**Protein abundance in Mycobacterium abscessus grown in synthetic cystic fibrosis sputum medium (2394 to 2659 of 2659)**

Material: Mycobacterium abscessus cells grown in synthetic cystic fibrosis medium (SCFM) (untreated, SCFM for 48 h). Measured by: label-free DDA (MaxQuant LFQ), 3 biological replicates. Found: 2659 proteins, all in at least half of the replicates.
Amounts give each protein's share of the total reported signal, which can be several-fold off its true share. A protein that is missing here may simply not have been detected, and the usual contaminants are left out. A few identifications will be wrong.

MAB_4337 (Putative hydrolase, alpha/beta fold) [B1MJQ2]: 22 ppm, detected in 2 of 3; MAB_3966c (Probable dehydrogenase/reductase) [B1MHF9]: 22 ppm; MAB_3324 (DUF2581 domain-containing protein) [B1MDT1]: 22 ppm, detected in 2 of 3; MAB_1912c (VOC domain-containing protein) [B1MNU4]: 22 ppm; MAB_2734c (Lipoprotein) [B1MC42]: 22 ppm; MAB_3440c (Putative short-chain dehydrogenase/reductase) [B1MER0]: 22 ppm; MAB_4488c (Hypothetical carboxymuconolactone decarboxylase) [B1MK50]: 22 ppm; MAB_2213 (Putative thioesterase) [B1MAM3]: 22 ppm; MAB_2751 (Mannosyltransferase MptB) [B1MC59]: 22 ppm; MAB_0483c (Putative transcriptional regulator, TetR family) [B1MGP8]: 22 ppm; MAB_4167 (DUF35 domain-containing protein) [B1MIL9]: 22 ppm, detected in 2 of 3; MAB_4672c (Probable ABC transporter, permease protein) [B1ML95]: 22 ppm, detected in 2 of 3; MAB_p08 (Alkylmercury lyase) [B1MAE1]: 22 ppm, detected in 2 of 3; MAB_1645 (DUF3298 domain-containing protein) [B1MN18]: 22 ppm; MAB_0329 (DNA polymerase III, epsilon subunit (DnaQ)) [B1MFM8]: 22 ppm; MAB_2928 (Probable amidohydrolase) [B1MCN5]: 21 ppm, detected in 2 of 3; MAB_4676 (Putative carboxyl transferase/pyruvate carboxylase) [B1ML99]: 21 ppm; MAB_4274c (Lipoprotein) [B1MIX6]: 21 ppm; MAB_3504 (Putative ABC transporter, ATP-binding protein) [B1MEX4]: 21 ppm; MAB_0603c (Possible 2-nitropropane dioxygenase) [B1MH17]: 21 ppm; MAB_0710 (Secreted protein) [B1MHY4]: 21 ppm, detected in 2 of 3; MAB_0973 (DUF779 domain-containing protein) [B1MJA9]: 21 ppm; MAB_4765 (Putative regulatory protein, TetR) [B1MM48]: 21 ppm; MAB_3051 (Putative glutamate ABC transporter, periplasmic protein) [B1MD08]: 21 ppm, detected in 2 of 3; MAB_1400 (Probable transcriptional regulator, TetR) [B1MLQ9]: 21 ppm; MAB_1102 (Uncharacterized protein) [B1MK99]: 21 ppm.
MAB_0005 (UPF0232 protein MAB_0005) [B1ME44]: 20 ppm; MAB_0823 (Probable aldehyde dehydrogenase) [B1MI95]: 20 ppm; MAB_4069c (Uncharacterized protein) [B1MHR1]: 20 ppm; MAB_3483 (Putative oxygenase) [B1MEV3]: 20 ppm, detected in 2 of 3; MAB_0642 (Putative glyoxalase/bleomycin resistance protein) [B1MH56]: 20 ppm, detected in 2 of 3; MAB_2125c (Nitroreductase domain-containing protein) [B1MPF5]: 20 ppm; cysH (Adenosine 5'-phosphosulfate reductase) [B1MN34]: 20 ppm, detected in 2 of 3; rbsK (Ribokinase) [B1MMZ0]: 20 ppm; MAB_1832 (NlpC/P60 domain-containing protein) [B1MNL4]: 20 ppm, detected in 2 of 3; MAB_0885c (Hypothetical lipoprotein lpqH) [B1MJ23]: 20 ppm, detected in 2 of 3; MAB_0427 (Probable dipeptide-transport integral membrane protein ABC transporter DppB) [B1MFX6]: 20 ppm, detected in 2 of 3; MAB_4816c (Antitoxin Xre/MbcA/ParS-like toxin-binding domain-containing protein) [B1MM99]: 20 ppm; MAB_2082 (PRTRC system protein E) [B1MPB2]: 19 ppm; MAB_2614 (Hypothetical monooxygenase, FAD-binding) [B1MBS4]: 19 ppm, detected in 2 of 3; MAB_4833c (Uncharacterized protein) [B1MMB6]: 19 ppm, detected in 2 of 3; MAB_2704 (Methyltransferase type 11 domain-containing protein) [B1MC12]: 19 ppm, detected in 2 of 3; MAB_0692c (Probable sugar transporter) [B1MHW7]: 19 ppm; MAB_1909c (Probable methanol dehydrogenase transcriptional regulatory protein MoxR3) [B1MNU1]: 19 ppm; MAB_2124 (Phenyloxazoline synthase MbtB) [B1MPF4]: 19 ppm, detected in 2 of 3; MAB_1166 (Septum formation initiator) [B1MKG2]: 19 ppm, detected in 2 of 3; MAB_0898 (Probable transcriptional regulator, AsnC family) [B1MJ36]: 19 ppm, detected in 2 of 3; MAB_1077 (histidine kinase) [B1MJL1]: 19 ppm; ureG (Urease accessory protein UreG) [B1MB87]: 19 ppm, detected in 2 of 3; MAB_2523c (Putative transcription antitermination regulator) [B1MBI3]: 19 ppm; MAB_1135c (Probable membrane protein, MmpS) [B1MKD1]: 19 ppm, detected in 2 of 3; MAB_3932c (Transmembrane protein) [B1MHC5]: 19 ppm, detected in 2 of 3.
MAB_1260c (Probable carbon starvation protein (CstA)) [B1MKQ6]: 19 ppm; MAB_2015c (Activator of Hsp90 ATPase homologue 1-like C-terminal domain-containing protein) [B1MP46]: 19 ppm; MAB_4120c (Probable aldo/keto reductase) [B1MIH2]: 19 ppm; MAB_2624c (High-affinity branched-chain amino acid ABC transporter (LivM)) [B1MBT3]: 18 ppm, detected in 2 of 3; MAB_4906 (Putative transcriptional regulator, PadR family) [B1MMI9]: 18 ppm; MAB_0088c (Putative oxidoreductase) [B1MEC4]: 18 ppm; MAB_0970c (Probable drug resistance transporter) [B1MJA6]: 18 ppm; MAB_2913 (Putative TetR-family regulatory protein) [B1MCM0]: 18 ppm; MAB_2632 (Probable ATP-binding protein ABC transporter CydD) [B1MBU1]: 18 ppm, detected in 2 of 3; MAB_3236c (Probable amidohydrolase) [B1MDJ3]: 18 ppm; MAB_3398 (Deazaflavin-dependent nitroreductase family protein) [B1ME05]: 18 ppm; MAB_4210 (Putative MutT/NUDIX family protein) [B1MIR2]: 18 ppm; MAB_1421 (AAA domain-containing protein) [B1MLT0]: 18 ppm; MAB_3758 (Putative protease) [B1MG87]: 18 ppm, detected in 2 of 3; MAB_2839 (Transmembrane protein) [B1MCE7]: 18 ppm, detected in 2 of 3; MAB_2061c (Putative transcriptional regulator, TetR family) [B1MP92]: 18 ppm, detected in 2 of 3; tgt (Queuine tRNA-ribosyltransferase) [B1MFH5]: 18 ppm; MAB_0969 (Putative transcriptional regulator, TetR) [B1MJA5]: 18 ppm, detected in 2 of 3; MAB_3612c (Putative dTDP-rhamnosyltransferase) [B1MF81]: 18 ppm; moaA (GTP 3,8-cyclase) [B1MJ09]: 18 ppm, detected in 2 of 3; MAB_2398 (Putative phosphatidylglycerophosphate synthase PgsA2) [B1MB58]: 18 ppm; MAB_1875c (Putative hydrolase (Alpha/beta fold)) [B1MNQ7]: 18 ppm, detected in 2 of 3; MAB_1829 (DUF3558 domain-containing protein) [B1MNL1]: 18 ppm; MAB_2051 (Thiolase) [B1MP82]: 18 ppm; MAB_4174 (Uncharacterized protein) [B1MIM6]: 18 ppm, detected in 2 of 3; MAB_3557 (Regulator component) [B1MF27]: 18 ppm.
MAB_4817 (NERD domain-containing protein) [B1MMA0]: 17 ppm; MAB_3378c (Acetyltransferase) [B1MDY5]: 17 ppm, detected in 2 of 3; MAB_4582c (Uncharacterized protein) [B1ML06]: 17 ppm; MAB_0756c (HTH tetR-type domain-containing protein) [B1MI30]: 17 ppm; MAB_0838c (Lipid-transfer protein) [B1MIB0]: 17 ppm; MAB_2 (Mycothiol-dependent maleylpyruvate isomerase metal-binding domain-containing protein) [B1MB90]: 17 ppm, detected in 2 of 3; MAB_3984c (Putative metal transporter ATPase) [B1MHH7]: 17 ppm; MAB_0826c (Possible esterase LipW) [B1MI98]: 17 ppm, detected in 2 of 3; MAB_1888 (Acyl-ACP thioesterase) [B1MNS0]: 17 ppm, detected in 2 of 3; MAB_2673c (L-aspartate oxidase) [B1MBY2]: 17 ppm, detected in 2 of 3; MAB_2090 (Nucleotidyl transferase AbiEii/AbiGii toxin family protein) [B1MPC0]: 17 ppm, detected in 2 of 3; MAB_1088 (Possible ribosomal-protein-alanine acetyltransferase RimJ) [B1MK86]: 17 ppm; MAB_2376c (Uncharacterized protein) [B1MB36]: 17 ppm, detected in 2 of 3; MAB_0313c (Putative aminoglycoside phosphotransferase) [B1MFL2]: 17 ppm; MAB_2023c (Putative LacI-family transcriptional regulator) [B1MP54]: 17 ppm, detected in 2 of 3; MAB_0830 (Probable NADH-dependent flavin oxidoreductase) [B1MIA2]: 17 ppm, detected in 2 of 3; MAB_4211c (Uncharacterized protein) [B1MIR3]: 17 ppm, detected in 2 of 3; MAB_4648 (Putative TetR-family transcriptional regulator) [B1ML72]: 17 ppm, detected in 2 of 3; MAB_3517 (Putative hydrolase, alpha/beta fold LipV) [B1MEY7]: 17 ppm; MAB_1566c (Hemoglobin-like protein HbO) [B1MMT9]: 17 ppm; MAB_4643c (Amidase family protein) [B1ML67]: 16 ppm, detected in 2 of 3; MAB_2063c (Probable acid-CoA ligase) [B1MP94]: 16 ppm, detected in 2 of 3; MAB_3831c (Putative glycosyltransferase) [B1MGG1]: 16 ppm; MAB_4581c (Lipoprotein) [B1ML05]: 16 ppm, detected in 2 of 3; MAB_0326 (Putative transcriptional regulator, MarR family) [B1MFM5]: 16 ppm, detected in 2 of 3; MAB_2330 (Hypothetical purine cyclase-related protein) [B1MAZ0]: 16 ppm.
MAB_4583c (Uncharacterized protein) [B1ML07]: 16 ppm, detected in 2 of 3; MAB_4285 (Thioredoxin domain-containing protein) [B1MIY7]: 16 ppm; MAB_1605 (Integral membrane protein) [B1MMX8]: 16 ppm, detected in 2 of 3; MAB_1721 (histidine kinase) [B1MNA5]: 16 ppm; MAB_2458c (Putative transcriptional regulator, TetR family) [B1MBB8]: 16 ppm, detected in 2 of 3; MAB_2347c (Transmembrane protein) [B1MB07]: 16 ppm; uppP (Undecaprenyl-diphosphatase) [B1MPD8]: 16 ppm; MAB_2969 (Putative ATP-binding protein) [B1MCS6]: 16 ppm; MAB_0971 (Putative phenylacetic acid degradation-related protein) [B1MJA7]: 16 ppm; MAB_3168c (N-acetyltransferase domain-containing protein) [B1MDC4]: 16 ppm; MAB_3924c (Putative transcriptional regulator, TetR family) [B1MHB7]: 16 ppm, detected in 2 of 3; MAB_4179c (DUF1214 domain-containing protein) [B1MIN1]: 16 ppm, detected in 2 of 3; MAB_3665 (Uncharacterized protein) [B1MFZ4]: 16 ppm, detected in 2 of 3; MAB_3653 (Probable pyridoxine 5-phosphate oxidase) [B1MFY2]: 16 ppm, detected in 2 of 3; MAB_2886c (Uncharacterized protein) [B1MCJ4]: 16 ppm, detected in 2 of 3; MAB_3777 (Band 7 protein) [B1MGA7]: 16 ppm; MAB_0479 (Putative regulatory protein, MarR) [B1MGP4]: 16 ppm, detected in 2 of 3; MAB_0010c (PPE family protein) [B1ME49]: 15 ppm, detected in 2 of 3; MAB_p06 (Mercuric reductase) [B1MAD9]: 15 ppm; MAB_0989 (Putative HTH-type transcriptional regulator TetR) [B1MJC5]: 15 ppm; MAB_0607 (Probable short-chain dehydrogenase/reductase) [B1MH21]: 15 ppm, detected in 2 of 3; MAB_2773c (YbaB/EbfC DNA-binding family protein) [B1MC81]: 15 ppm; MAB_1934 (RDD domain-containing protein) [B1MNW6]: 15 ppm, detected in 2 of 3; MAB_1049 (Putative transcription regulator protein) [B1MJI3]: 15 ppm; MAB_0812 (Putative transcriptional regulator, IclR) [B1MI85]: 15 ppm; MAB_3499c (endopeptidase La) [B1MEW9]: 15 ppm.
MAB_4873c (Transposase) [B1MMF6]: 15 ppm, detected in 2 of 3; egtB (Hercynine oxygenase) [B1MFR9]: 15 ppm, detected in 2 of 3; gidB (Ribosomal RNA small subunit methyltransferase G) [B1MN93]: 15 ppm, detected in 2 of 3; MAB_1986 (3-5 exoribonuclease) [B1MP17]: 15 ppm, detected in 2 of 3; MAB_1929 (Endonuclease/exonuclease/phosphatase domain-containing protein) [B1MNW1]: 15 ppm; MAB_2605c (Amidohydrolase 3 domain-containing protein) [B1MBR5]: 15 ppm; MAB_1498c (Putative GntR-family transcriptional regulator) [B1MM07]: 15 ppm; MAB_0387 (Integral membrane protein) [B1MFT6]: 15 ppm; MAB_2543c (Putative transcriptional regulator, TetR family) [B1MBK3]: 15 ppm, detected in 2 of 3; MAB_0586 (Possible oxidoreductase) [B1MH00]: 15 ppm; MAB_2731 (Putative transcriptional regulator, TetR family) [B1MC39]: 15 ppm, detected in 2 of 3; MAB_3776 (NfeD-like C-terminal domain-containing protein) [B1MGA6]: 15 ppm, detected in 2 of 3; MAB_3735c ([Ribosomal protein S18]-alanine N-acetyltransferase) [B1MG64]: 15 ppm, detected in 2 of 3; MAB_1946 (PE-PGRS family protein) [B1MNX7]: 15 ppm, detected in 2 of 3; MAB_3910 (Serine peptidase) [B1MHA3]: 14 ppm; MAB_p21c (Abi-like protein) [B1MAF4]: 14 ppm; MAB_3095c (TPR repeat-containing protein) [B1MD51]: 14 ppm, detected in 2 of 3; MAB_1918 (AB hydrolase-1 domain-containing protein) [B1MNV0]: 14 ppm, detected in 2 of 3; MAB_4535c (Mce associated membrane protein) [B1MKV9]: 14 ppm, detected in 2 of 3; MAB_4693 (Probable cytochrome P450) [B1MLB6]: 14 ppm; MAB_1038 (DNA-(apurinic or apyrimidinic site) lyase) [B1MJH2]: 14 ppm, detected in 2 of 3; MAB_2856c (Zinc-ribbon domain-containing protein) [B1MCG4]: 14 ppm; MAB_2788 (Probable gamma-glutamyltranspeptidase (GgtB)) [B1MC96]: 14 ppm, detected in 2 of 3; MAB_0596c (Probable fatty-acid-CoA ligase FadD) [B1MH10]: 14 ppm; MAB_3952 (Possible O-succinylbenzoic acid--CoA ligase MenE) [B1MHE5]: 14 ppm, detected in 2 of 3; MAB_3497 (DUF4241 domain-containing protein) [B1MEW7]: 14 ppm, detected in 2 of 3.
MAB_3788c (Permease) [B1MGB8]: 14 ppm, detected in 2 of 3; MAB_0834 (Putative enoyl-CoA hydratase/isomerase) [B1MIA6]: 14 ppm; MAB_0097 (Polymerase/histidinol phosphatase N-terminal domain-containing protein) [B1MED3]: 14 ppm; MAB_4874c (Putative transposase/phage integrase) [B1MMF7]: 14 ppm; MAB_3282c (Probable lipase) [B1MDN9]: 14 ppm, detected in 2 of 3; MAB_0813c (Putative transcriptional regulator, IclR) [B1MI86]: 14 ppm; prmC (Release factor glutamine methyltransferase) [B1MLV2]: 14 ppm, detected in 2 of 3; MAB_4659 (Phosphoribosyltransferase domain-containing protein) [B1ML83]: 14 ppm; MAB_3189c (UvrD-like helicase ATP-binding domain-containing protein) [B1MDE5]: 14 ppm; MAB_1624 (Lysophospholipase) [B1MMZ7]: 13 ppm, detected in 2 of 3; MAB_4507 (NYN domain-containing protein) [B1MK69]: 13 ppm, detected in 2 of 3; MAB_4879c (Putative phosphatase) [B1MMG2]: 13 ppm, detected in 2 of 3; MAB_2266c (Diaminobutyrate--2-oxoglutarate transaminase) [B1MAS6]: 13 ppm, detected in 2 of 3; MAB_4678 (Pyridoxamine 5-phosphate oxidase putative domain-containing protein) [B1MLA1]: 13 ppm, detected in 2 of 3; MAB_2299c (Possible transcriptional regulatory protein) [B1MAV9]: 13 ppm, detected in 2 of 3; MAB_4771 (Putative adenylate cyclase) [B1MM54]: 13 ppm, detected in 2 of 3; MAB_2247c (Bifunctional enzyme MbtA: salicyl-AMP ligase + salicyl-S-ArCP synthetase) [B1MAQ7]: 13 ppm, detected in 2 of 3; MAB_4072c (CHAT domain-containing protein) [B1MHR4]: 13 ppm, detected in 2 of 3; MAB_3880 (Probable lipase/esterase LipG) [B1MH73]: 13 ppm; corA (Magnesium transport protein CorA) [B1MLN7]: 13 ppm; MAB_0861 (DUF2628 domain-containing protein) [B1MIZ9]: 13 ppm, detected in 2 of 3; MAB_0875c (MFS transporter) [B1MJ13]: 13 ppm, detected in 2 of 3; MAB_1179c (Uncharacterized protein) [B1MKH5]: 13 ppm, detected in 2 of 3; MAB_0341 (Putative transcriptional regulator, TetR family) [B1MFP0]: 13 ppm, detected in 2 of 3; MAB_2967c (Metal-dependent hydrolase) [B1MCS4]: 12 ppm; MAB_3997c (Probable transcriptional regulatory protein) [B1MHJ0]: 12 ppm, detected in 2 of 3.
MAB_4307 (Possible arylsulfatase AtsA) [B1MJM2]: 12 ppm; MAB_0499 (Putative TetR-family transcriptional regulator) [B1MGR4]: 12 ppm, detected in 2 of 3; MAB_3162c (DUF5642 domain-containing protein) [B1MDB8]: 12 ppm, detected in 2 of 3; MAB_1575 (DNA-(apurinic or apyrimidinic site) lyase) [B1MMU8]: 12 ppm; MAB_0644c (Cupin 2 conserved barrel domain-containing protein) [B1MH58]: 12 ppm; miaB (tRNA-2-methylthio-N(6)-dimethylallyladenosine synthase) [B1MD05]: 12 ppm, detected in 2 of 3; MAB_1542c (Probable amino acid permease) [B1MMR5]: 12 ppm, detected in 2 of 3; MAB_1557 (Copper resistance D) [B1MMT0]: 12 ppm, detected in 2 of 3; MAB_1556 (SMI1/KNR4 family protein) [B1MMS9]: 12 ppm, detected in 2 of 3; MAB_3015 (VOC domain-containing protein) [B1MCX2]: 12 ppm, detected in 2 of 3; MAB_1427c (Putative cytochrome P450) [B1MLT6]: 12 ppm; MAB_4900c (Integral membrane protein) [B1MMI3]: 12 ppm, detected in 2 of 3; MAB_0597 (Probable acyl-CoA dehydrogenase FadE) [B1MH11]: 12 ppm; MAB_2864c (DUF389 domain-containing protein) [B1MCH2]: 12 ppm, detected in 2 of 3; MAB_3114 (Bacterial toxin 37 domain-containing protein) [B1MD70]: 12 ppm; MAB_0406c (Cysteine synthase/cystathionine beta-synthase family) [B1MFV5]: 11 ppm, detected in 2 of 3; MAB_0690 (Probable protease II PrtB) [B1MHW5]: 11 ppm; MAB_0419 (Thioredoxin domain-containing protein) [B1MFW8]: 11 ppm, detected in 2 of 3; tilS (tRNA(Ile)-lysidine synthase) [B1MGT6]: 11 ppm, detected in 2 of 3; MAB_1928c (SnoaL-like domain-containing protein) [B1MNW0]: 11 ppm; MAB_0359 (Putative fructokinase) [B1MFQ8]: 11 ppm, detected in 2 of 3; MAB_1220 (Probable dehydrogenase/reductase) [B1MKL6]: 11 ppm, detected in 2 of 3; MAB_4701 (Fatty acyl-AMP ligase FadD28 and polyketide synthase) [B1MLC4]: 11 ppm, detected in 2 of 3; MAB_3664 (NlpC/P60 domain-containing protein) [B1MFZ3]: 11 ppm, detected in 2 of 3; MAB_3329c (Putative transcriptional regulator, MarR family) [B1MDT6]: 11 ppm, detected in 2 of 3; recO (DNA repair protein RecO) [B1MN48]: 11 ppm.
MAB_4165 (Lon N-terminal domain-containing protein) [B1MIL7]: 11 ppm, detected in 2 of 3; MAB_3830c (Probable dehydrogenase (Glucose-methanol-choline oxidoreductase)) [B1MGG0]: 11 ppm, detected in 2 of 3; MAB_4363c (Putative DNA-binding protein) [B1MJS7]: 11 ppm, detected in 2 of 3; MAB_4550c (DUF2786 domain-containing protein) [B1MKX4]: 11 ppm, detected in 2 of 3; MAB_1455 (DUF2550 family protein) [B1MLW4]: 11 ppm, detected in 2 of 3; MAB_4523 (Putative adenylate cyclase) [B1MKU7]: 11 ppm, detected in 2 of 3; MAB_0386c (Conserved hypothetical membrane protein) [B1MFT5]: 11 ppm, detected in 2 of 3; MAB_4342c (Putative MutT/nudix family protein) [B1MJQ7]: 10 ppm, detected in 2 of 3; MAB_2097c (Helix-turn-helix domain-containing protein) [B1MPC7]: 10 ppm, detected in 2 of 3; MAB_2067c (Probable acetyl/propionyl-CoA carboxylase beta subunit AccD2) [B1MP97]: 10 ppm, detected in 2 of 3; MAB_0746 (Phosphate-binding protein PstS) [B1MI20]: 10 ppm, detected in 2 of 3; MAB_1124c (Probable para-aminobenzoate synthase component I) [B1MKC0]: 10 ppm, detected in 2 of 3; MAB_0213c (Putative S-adenosyl-L-methionine-dependent methyltransferase MAB_0213c) [B1MEP9]: 10 ppm, detected in 2 of 3; MAB_1445 (Putative undecaprenyl-phosphate alpha-N-acetylglucosaminyltransferase) [B1MLV4]: 10 ppm, detected in 2 of 3; MAB_3685 (AB hydrolase-1 domain-containing protein) [B1MG14]: 10 ppm; MAB_3061c (DUF3046 domain-containing protein) [B1MD18]: 10 ppm, detected in 2 of 3; MAB_4048c (histidine kinase) [B1MHP1]: 10 ppm, detected in 2 of 3; MAB_4712 (Putative transcriptional regulator, AraC) [B1MLD5]: 9.9 ppm, detected in 2 of 3; MAB_2274c (DoxX-like family protein) [B1MAT4]: 9.7 ppm, detected in 2 of 3; MAB_1193c (SGNH hydrolase-type esterase domain-containing protein) [B1MKI9]: 9.7 ppm; MAB_0800 (Uncharacterized protein) [B1MI73]: 9.7 ppm, detected in 2 of 3; MAB_1522 (Putative two-component system response regulator LuxR) [B1MMP6]: 9.6 ppm, detected in 2 of 3; MAB_0822 (Probable acyl-CoA dehydrogenase) [B1MI94]: 9.5 ppm, detected in 2 of 3; MAB_4027 (Transcriptional regulator (TetR/AcrR family)) [B1MHM0]: 9.5 ppm, detected in 2 of 3; MAB_4317 (Uncharacterized protein) [B1MJN2]: 9.3 ppm, detected in 2 of 3; MAB_4889 (GCN5-related N-acetyltransferase) [B1MMH2]: 9.3 ppm, detected in 2 of 3.
mutM (Formamidopyrimidine-DNA glycosylase) [B1MDL2]: 9.1 ppm, detected in 2 of 3; MAB_0684c (Hypothetical conserved protein) [B1MHV9]: 9.1 ppm, detected in 2 of 3; MAB_2114c (Luciferase-like) [B1MPE4]: 9.1 ppm; MAB_0260 (Probable transcriptional regulator, TetR) [B1MFG0]: 9 ppm, detected in 2 of 3; miaA (tRNA dimethylallyltransferase) [B1MD01]: 8.9 ppm, detected in 2 of 3; MAB_2112 (Uncharacterized protein) [B1MPE2]: 8.9 ppm, detected in 2 of 3; MAB_0306c (Lipoprotein) [B1MFK5]: 8.9 ppm, detected in 2 of 3; MAB_0609c (Deazaflavin-dependent nitroreductase) [B1MH23]: 8.8 ppm, detected in 2 of 3; MAB_2200c (Probable cobalamin biosynthesis protein CobG) [B1MAL0]: 8.8 ppm, detected in 2 of 3; MAB_2771c (Chemotaxis protein) [B1MC79]: 8.8 ppm; MAB_3654c (Pseudouridine synthase) [B1MFY3]: 8.8 ppm, detected in 2 of 3; MAB_2685 (Putative transcriptional regulator, TetR family) [B1MBZ4]: 8.7 ppm, detected in 2 of 3; MAB_1639c (PemK-like protein) [B1MN12]: 8.7 ppm, detected in 2 of 3; MAB_3599c (Putative amino acid permease) [B1MF68]: 8.4 ppm, detected in 2 of 3; MAB_1122c (Dolichyl-phosphate-mannose--protein mannosyltransferase) [B1MKB8]: 8.4 ppm, detected in 2 of 3; MAB_3300c (Putative transcriptional regulator, TetR family) [B1MDQ7]: 8.2 ppm, detected in 2 of 3; MAB_0825 (Hypothetical peptidase) [B1MI97]: 7.9 ppm, detected in 2 of 3; MAB_4483 (Bacteriophage protein) [B1MK45]: 7.7 ppm, detected in 2 of 3; MAB_2894c (Probable phosphatidylinositol alpha-mannosyltransferase) [B1MCK2]: 7.6 ppm, detected in 2 of 3; MAB_3462c (Putative transcriptional regulator, TetR family) [B1MET2]: 7.2 ppm, detected in 2 of 3; MAB_0187 (Orc1-like AAA ATPase domain-containing protein) [B1MEM3]: 7.1 ppm, detected in 2 of 3; MAB_2476 (Ferric siderophore reductase C-terminal domain-containing protein) [B1MBD6]: 7.1 ppm, detected in 2 of 3; tatC (Sec-independent protein translocase protein TatC) [B1MAJ8]: 6.9 ppm, detected in 2 of 3; MAB_4717c (Putative Na(+)/H(+) antiporter) [B1MLE0]: 6.9 ppm, detected in 2 of 3; MAB_4160 (Possible fatty-acid-CoA synthetase FadD) [B1MIL2]: 6.9 ppm, detected in 2 of 3; xerD (Tyrosine recombinase XerD) [B1MB26]: 6.7 ppm, detected in 2 of 3.
MAB_4534c (Transmembrane protein) [B1MKV8]: 6.4 ppm, detected in 2 of 3; MAB_1897c (Nickel/cobalt efflux system) [B1MNS9]: 6.4 ppm, detected in 2 of 3; MAB_1392c (Triacylglycerol lipase) [B1MLQ1]: 6 ppm, detected in 2 of 3; MAB_1492 (Cytosolic protein) [B1MM01]: 5.5 ppm, detected in 2 of 3; MAB_0434c (ApeA N-terminal domain-containing protein) [B1MGJ9]: 5.1 ppm, detected in 2 of 3; MAB_4118 (Probable transcriptional regulatory protein) [B1MIH0]: 4.6 ppm, detected in 2 of 3.